## Escherichia coli glpE (Thiosulfate sulfurtransferase GlpE)

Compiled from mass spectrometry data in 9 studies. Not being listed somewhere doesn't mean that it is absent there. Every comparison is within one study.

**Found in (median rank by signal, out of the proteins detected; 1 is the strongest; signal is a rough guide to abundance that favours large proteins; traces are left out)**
cultured cells: no. 1100 of 1900 (5 studies, 500 to 1400)
biofilm: no. 1500 of 2400 (1 study)

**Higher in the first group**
uropathogenic Escherichia coli CFT073 cells grown in MOPS glucose minimal medium; aerobic vs anaerobic growth, wild type: 7.7× (n=3)
Escherichia coli K-12 MG1655 cells grown in MOPS glucose minimal medium; aerobic vs anaerobic growth, wild type: 17× (n=3)

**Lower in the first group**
Escherichia coli BW25113 cultures carrying the pMW118 vector; CP4-57 prophage deletion vs wild type, both with pMW118 vector: 2.2× (n=3)
soluble fraction of E. coli delta metC cells grown in minimal medium to stationary phase; Resc4 expression vs natural metC expression: quantified only in metC soluble (n=3)